Casq2 – Calsequestrin-2, Mus musculus

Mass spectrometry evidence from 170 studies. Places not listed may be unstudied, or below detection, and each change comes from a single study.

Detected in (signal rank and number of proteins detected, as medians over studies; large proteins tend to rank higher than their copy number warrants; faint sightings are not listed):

  cardiomyocytes [rank 54 of 1600 (4 studies, 28 to 120)]
  right ventricle [rank 110 of 4800 (4 studies, 43 to 130)]
  left atrium [rank 120 of 5300 (2 studies, 100 to 130)]
  right atrium [rank 130 of 5500 (2 studies, 110 to 150)]
  left ventricle [rank 130 of 4600 (7 studies, 38 to 200)]
  diaphragm [rank 160 of 6100 (1 study)]
  muscle-tendon junction [rank 120 of 3400 (1 study)]
  heart [rank 120 of 3300 (40 studies, middle half 96 to 170)]
  heart left ventricle [rank 110 of 2500 (8 studies, middle half 100 to 120)]
  heart infarct border zone [rank 120 of 2900 (1 study)]
  soleus muscle [rank 150 of 2700 (9 studies, middle half 140 to 270)]
  skeletal muscle fibers [rank 170 of 1700 (2 studies, 37 to 310)]
  tendon [rank 280 of 3600 (1 study)]
  muscle [rank 340 of 3500 (3 studies, 280 to 350)]
  tibialis anterior muscle [rank 260 of 1900 (4 studies, 170 to 400)]
  extensor digitorum longus muscle [rank 380 of 3400 (2 studies, 230 to 530)]
  aortic root [rank 350 of 2400 (1 study)]
  thoracic aorta [rank 650 of 7900 (1 study)]
  skeletal muscle [rank 430 of 3200 (17 studies, middle half 230 to 530)]
  flexor digitorum brevis muscle [rank 350 of 1700 (1 study)]
  C2C12 myotubes [rank 530 of 3700 (4 studies, 87 to 1500)]
  quadriceps muscle [rank 560 of 3100 (3 studies, 530 to 750)]
  muscle stem cells [rank 780 of 5900 (2 studies, 710 to 840)]
  cardiac outflow tract [rank 820 of 6200 (1 study)]
  gastrocnemius muscle [rank 570 of 2700 (7 studies, 320 to 740)]
  plantaris muscle [rank 200 of 300 (1 study)]
  triceps brachii muscle [rank 520 of 2000 (1 study)]
  heart endothelial cells [rank 360 of 820 (1 study)]
  back skin [rank 820 of 3600 (1 study)]
  skeletal muscle endothelial cells [rank 480 of 810 (1 study)]
  forepaw [rank 1100 of 3500 (1 study)]
  astrocytes [rank 1500 of 6200 (1 study)]
  skin [rank 1400 of 5500 (2 studies, 1300 to 1500)]
  primary myoblasts [rank 1600 of 5000 (2 studies, 1500 to 1700)]
  lung [rank 1900 of 6300 (11 studies, middle half 1600 to 2300)]
  blood plasma [rank 1200 of 2400 (1 study)]
  brain endothelial cells [rank 1900 of 5500 (3 studies, 1800 to 2000)]
  forebrain [rank 2300 of 7600 (1 study)]
  stomach [rank 3100 of 7100 (1 study)]
  cerebellum [rank 3000 of 6300 (6 studies, 1600 to 4200)]
  kidney [rank 3600 of 8200 (2 studies, 580 to 6500)]
  epididymal white adipose tissue [rank 2900 of 4800 (1 study)]
  forearm bone [rank 3400 of 6400 (1 study)]
  sciatic nerve [rank 3500 of 6700 (4 studies, 2200 to 4200)]
  brain [rank 3800 of 6800 (4 studies, 830 to 6000)]
  hypothalamus [rank 3800 of 6300 (1 study)]
  cerebral cortex [rank 4100 of 6600 (1 study)]
  hippocampus [rank 4600 of 7500 (2 studies, 3400 to 5800)]
  thalamus [rank 5600 of 8800 (1 study)]
  testis [rank 5900 of 8900 (2 studies, 4900 to 6800)]

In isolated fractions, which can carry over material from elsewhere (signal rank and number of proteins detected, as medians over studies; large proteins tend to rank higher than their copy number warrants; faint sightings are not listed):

  heart left ventricle, soluble fraction [rank 60 of 3800 (1 study)]
  C2C12 myotubes, culture medium [rank 34 of 1200 (1 study)]
  heart, membranes [rank 91 of 3800 (2 studies, 84 to 98)]
  heart, integral membranes [rank 88 of 1100 (1 study)]
  heart, mitochondria [rank 170 of 1400 (7 studies, 120 to 430)]
  skeletal muscle, soluble fraction [rank 260 of 3100 (1 study)]
  heart, decellularized extracellular matrix [rank 290 of 2600 (1 study)]
  brain microvessels, microvascular fragments [rank 700 of 9100 (1 study)]
  skeletal muscle, myofibrillar fraction [rank 250 of 1100 (1 study)]
  lung, extracellular vesicles [rank 420 of 2600 (1 study)]
  primary myoblasts, cytoplasm [rank 900 of 3800 (1 study)]
  gastrocnemius muscle, soluble fraction [rank 1100 of 4300 (1 study)]
  lung, nuclear extract [rank 1500 of 7400 (1 study)]

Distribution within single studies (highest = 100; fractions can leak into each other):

  right ventricle 100, left ventricle 76, left atrium 44, right atrium 43
  heart 100, lung 29, skeletal muscle 23, liver 18, down to spleen 11
  skeletal muscle 100, muscle-tendon junction 99, tendon 33
  heart 100, skeletal muscle 4, lung 2, stomach 1, down to brain 1
  sciatic nerve 100, paw skin 20
  cerebellum 100, olfactory bulb 50, frontal cortex 49, tectum 30, down to septum 18

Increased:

  COX10 knockout vs wild type, in gastrocnemius muscle of adult male mice: 2.7× (n=3)
  ERK inhibitor (24 h) vs DMSO, in primary myoblasts isolated from mouse gastrocnemius muscle and expanded in culture: 9.3× (n=3)
  voluntary wheel running vs sedentary, female mice at ZT16, in quadriceps muscle of young mice: 1.9× (n=3)

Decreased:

  T-cadherin siRNA vs control siRNA, in C2C12 mouse myotubes: 1.5× (n=4)
  Bud23 knockout (Mck-Cre) vs Cre-negative littermate control, in hearts of 26-day-old Bud23 fl/fl mice: 1.6× (n=3)
  Ssbp1 knockout vs control, in ultrapure mitochondria isolated from hearts of 17-week-old mice: 2.2× (n=5)
  heterozygous Chchd10 mutant knock-in vs wild type, in heart tissue of mice: 2.2× (n=4)
  cardiac-specific Cox10 knockout vs wild type, in heart of young mice: 1.5× (n=5)
  Mterf4 knockout vs control, in Percoll-purified mitochondria from hearts of mice: 2.5× (n=4)
  Twnk knockout vs control, in Percoll-purified mitochondria from hearts of mice: quantified only in Twnk control (n=3)
  Lrpprc knockout vs control at 7 weeks of age, in Percoll-purified mitochondria from hearts of mice: 2.1× (n=4)
  Barth syndrome model vs wild type, both given solvent, in heart tissue of mice: 2.3× (n=3)
  Pkp2 conditional knockout vs control, in right ventricle of mice: 1.4× (n=5)

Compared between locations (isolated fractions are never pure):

  isolated brain endothelial cells vs full brain tissue, in Mus musculus: 32× higher (n=4)
  cerebellum vs frontal cortex, in Mus musculus: 2× higher (n=8)
  heart vs skeletal muscle, in Mus musculus: 4.4× higher (n=4)
  left atrium vs left ventricle, in heart tissue of mice: 1.7× lower (n=3)
  right atrium vs right ventricle, in heart tissue of mice: 2.4× lower (n=3)
  tendon vs central muscle, in soleus muscle of mice, dissected into parts: 3.1× lower (n=4)
  tendon vs muscle-tendon junction, in soleus muscle of mice, dissected into parts: 3.2× lower (n=4)